## Nicotinic acid (entries 1 to 167 of 335)

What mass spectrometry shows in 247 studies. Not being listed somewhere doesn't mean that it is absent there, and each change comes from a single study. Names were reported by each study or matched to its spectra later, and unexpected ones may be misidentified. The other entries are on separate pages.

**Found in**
- blood plasma (Homo sapiens)  14 studies
- liver (Mus musculus)  12 studies
- feces (Homo sapiens)  11 studies
- infected red blood cells (Plasmodium falciparum with Homo sapiens)  11 studies
- feces (Mus musculus)  10 studies
- cecal contents (Mus musculus)  9 studies
- blood serum (Mus musculus)  7 studies
- blood serum (Homo sapiens)  5 studies
- feces (microbial community with Homo sapiens)  5 studies
- cultured cells (Escherichia coli)  4 studies
- blood plasma (Mus musculus)  4 studies
- kidney (Mus musculus)  4 studies
- heart (Mus musculus)  4 studies
- urine (Homo sapiens)  3 studies
- leaf (Lactuca sativa)  3 studies
- lung (Mus musculus)  3 studies
- urine (Mus musculus)  3 studies
- spleen (Mus musculus)  3 studies
- leaf (Arabidopsis thaliana)  2 studies
- skeletal muscle (Bos taurus)  2 studies
- whole body (Drosophila melanogaster)  2 studies
- head (Drosophila melanogaster)  2 studies
- liver (Homo sapiens)  2 studies
- K562 cells (Homo sapiens)  2 studies
- saliva (Homo sapiens)  2 studies
- cerebellum (Homo sapiens)  2 studies
- left ventricle (Homo sapiens)  2 studies
- embryo (Hordeum vulgare)  2 studies
- bone marrow-derived macrophages (Mus musculus)  2 studies
- small intestine contents (Mus musculus)  2 studies
- colon (Mus musculus)  2 studies
- cecum (Mus musculus)  2 studies
- colon contents (Mus musculus)  2 studies
- brain (Mus musculus)  2 studies
- leaf (Oryza sativa)  2 studies
- blood plasma (Rattus norvegicus)  2 studies
- cultured cells (Saccharomyces cerevisiae)  2 studies
- cultured cells (Salmonella enterica)  2 studies
- leaf (Zea mays)  2 studies
- cultured cells (Acinetobacter johnsonii)  1 study
- cultured cells (Acinetobacter radioresistens)  1 study
- eggs (Aedes albopictus)  1 study
- bulb (Allium sativum)  1 study
- whole animal (Aphaenogaster picea)  1 study
- seedling (Arabidopsis thaliana)  1 study
- shoot (Arabidopsis thaliana)  1 study
- inflorescence (Arabidopsis thaliana)  1 study
- root (Arabidopsis thaliana)  1 study
- merozoites (Babesia divergens)  1 study
- cultured cells (Bacillus subtilis)  1 study
- edible part (Beta vulgaris)  1 study
- blood plasma (Bos taurus)  1 study
- uterine fluid (Bos taurus)  1 study
- cultured cells (Breviolum minutum)  1 study
- whole animal (Caenorhabditis elegans)  1 study
- L1 larva (Caenorhabditis elegans)  1 study
- cultured cells (Candida albicans)  1 study
- ileum (Canis lupus familiaris)  1 study
- colon (Canis lupus familiaris)  1 study
- rectum (Canis lupus familiaris)  1 study
- blood plasma (Canis lupus familiaris)  1 study
- feces (Canis lupus familiaris)  1 study
- milk (Capra hircus)  1 study
- edible part (Capsicum annuum)  1 study
- whole larvae (Centroptilum triangulifer)  1 study
- hemolymph (Cherax tenuimanus)  1 study
- cultured cells (Chlamydomonas reinhardtii)  1 study
- edible part (Cicer arietinum)  1 study
- mother bulb (Corydalis yanhusuo)  1 study
- son bulb (Corydalis yanhusuo)  1 study
- liver (Danio rerio)  1 study
- edible part (Daucus carota)  1 study
- whole body (Drosophila pseudoobscura)  1 study
- whole body (Drosophila sechellia)  1 study
- whole body (Drosophila simulans)  1 study
- cultured cells (Eggerthella lenta)  1 study
- fruit (Eriobotrya japonica)  1 study
- feces (Felis catus)  1 study
- edible part (Fragaria x ananassa)  1 study
- fruit (Fragaria x ananassa)  1 study
- cultured cells (Fusobacterium nucleatum)  1 study
- edible part (Glycine max)  1 study
- latex (Hevea brasiliensis)  1 study
- sputum (Homo sapiens)  1 study
- OVCAR-8 cells (Homo sapiens)  1 study
- feces (Homo sapiens with microbial community)  1 study
- platelets (Homo sapiens)  1 study
- jejunum lumen (Homo sapiens)  1 study
- blood platelets (Homo sapiens)  1 study
- A549 cells (Homo sapiens with Rickettsia parkeri)  1 study
- amniotic fluid (Homo sapiens)  1 study
- inferior temporal gyrus (Homo sapiens)  1 study
- ICC21 cells (Homo sapiens)  1 study
- esophagus (Homo sapiens)  1 study
- xenograft tumor (Homo sapiens with Mus musculus)  1 study
- MIA PaCa-2 cells (Homo sapiens)  1 study
- red blood cells (Homo sapiens)  1 study
- red blood cells (Homo sapiens with Babesia divergens)  1 study
- A-498 cells (Homo sapiens)  1 study
- UMRC-2 cells (Homo sapiens)  1 study
- UMRC-6 cells (Homo sapiens)  1 study
- right ventricle (Homo sapiens)  1 study
- lymphoblastoid cell lines (Homo sapiens)  1 study
- 143B cells (Homo sapiens)  1 study
- edible part (Lactuca sativa)  1 study
- seed (Lens culinaris)  1 study
- liver (Macaca fascicularis)  1 study
- hepatic portal vein serum (Macaca fascicularis)  1 study
- fruit (Malus domestica)  1 study
- pupa (Megachile rotundata)  1 study
- cecal contents (Mesocricetus auratus)  1 study
- juvenile (Metacarcinus magister)  1 study
- blood plasma (Mirounga angustirostris)  1 study
- gut (Mus musculus)  1 study
- CD8 T cells (Mus musculus)  1 study
- feces (Mus musculus with Clostridia)  1 study
- feces (Mus musculus with Escherichia coli)  1 study
- cecal contents (Mus musculus with Clostridioides difficile)  1 study
- cecal contents (Mus musculus with Clostridium sporogenes)  1 study
- feces (Mus musculus with Clostridium sporogenes)  1 study
- cecal contents (Mus musculus with Bacteroides thetaiotaomicron with Clostridium sporogenes with Escherichia coli)  1 study
- cecal contents (Mus musculus with Bacteroides thetaiotaomicron with Clostridium sporogenes with Escherichia coli with Clostridioides difficile)  1 study
- stress erythroid progenitors (Mus musculus)  1 study
- cecum (Mus musculus with Escherichia coli)  1 study
- hematopoietic stem and progenitor cells (Mus musculus)  1 study
- cecum (Mus musculus with microbial community)  1 study
- heart ventricle (Mus musculus)  1 study
- skeletal muscle (Mus musculus)  1 study
- subcutaneous adipose tissue (Mus musculus)  1 study
- cerebral cortex (Mus musculus)  1 study
- spleen B cells (Mus musculus)  1 study
- tumor-associated myeloid cells (Mus musculus)  1 study
- cecal contents (Mus musculus with Eggerthella lenta)  1 study
- large intestine contents (Mus musculus)  1 study
- small intestine contents (Mus musculus with Eggerthella lenta)  1 study
- choroid plexus (Mus musculus)  1 study
- dorsal root ganglion (Mus musculus)  1 study
- retina (Mus musculus)  1 study
- MEL cells (Mus musculus)  1 study
- frontal cortex (Mus musculus)  1 study
- colon mucosa (Mus musculus)  1 study
- extraocular muscle (Mus musculus)  1 study
- bladder (Mus musculus)  1 study
- tongue (Mus musculus)  1 study
- stomach contents (Mus musculus)  1 study
- proximal small intestine contents (Mus musculus)  1 study
- mid small intestine contents (Mus musculus)  1 study
- distal small intestine contents (Mus musculus)  1 study
- white adipose tissue (Mus musculus)  1 study
- amygdala (Mus musculus)  1 study
- feces (Mus musculus with Limosilactobacillus reuteri)  1 study
- lung tumor-derived cell lines (Mus musculus)  1 study
- MPNST cell lines (Mus musculus)  1 study
- CD4+ T cells (Mus musculus)  1 study
- splenic Tfh cells (Mus musculus)  1 study
- leaf (Nicotiana tabacum)  1 study
- leaf (Nicotiana tabacum with Cucumber mosaic virus)  1 study
- edible part (Ocimum basilicum)  1 study
- leaf (Ocimum basilicum)  1 study
- grain (Oryza sativa)  1 study
- rumen fluid (Ovis aries)  1 study
- leaf (Panicum maximum)  1 study
- edible part (Phaseolus vulgaris)  1 study
- fruit (Phoenix dactylifera)  1 study
- infected red blood cells (Plasmodium falciparum)  1 study
- leaf (Populus tremula x Populus tremuloides)  1 study
- cultured cells (Porphyromonas gingivalis)  1 study